== Cupriavidus necator hypC (Hydrogenase maturation factor HypC) [P31900] ==

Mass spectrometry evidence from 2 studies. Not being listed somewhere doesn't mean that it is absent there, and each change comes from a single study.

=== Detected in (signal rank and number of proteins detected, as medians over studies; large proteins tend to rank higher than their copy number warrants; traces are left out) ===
cultured cells — #520 of 4100 (1 study)

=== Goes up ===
Cupriavidus necator H16 strain 2071 autotrophic cultures; 5% CO2 vs 0.05% CO2: 6.8× (n=3)

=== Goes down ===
Cupriavidus necator H16 cells from substrate-limited chemostats; dilution rate 0.25 per h vs 0.05 per h, both fructose-limited: 9.2× (n=4)